**PHF12, Isoform of A0A1D5PLW9, Uncharacterized protein in Gallus gallus**

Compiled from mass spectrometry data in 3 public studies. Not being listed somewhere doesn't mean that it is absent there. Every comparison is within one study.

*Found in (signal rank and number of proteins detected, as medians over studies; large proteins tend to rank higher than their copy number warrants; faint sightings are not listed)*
- DT40 cells | rank 2700 of 6100 (1 study)

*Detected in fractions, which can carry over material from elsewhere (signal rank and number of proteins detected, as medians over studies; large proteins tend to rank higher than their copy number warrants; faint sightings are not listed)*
- DT40 cells, chromatin | rank 1500 of 5700 (1 study)

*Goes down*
- chondrogenic micromass cultures from chicken embryonic limb bud chondroprogenitor cells; day 6 vs day 1 of chondrogenic culture: 2.1× (n=3)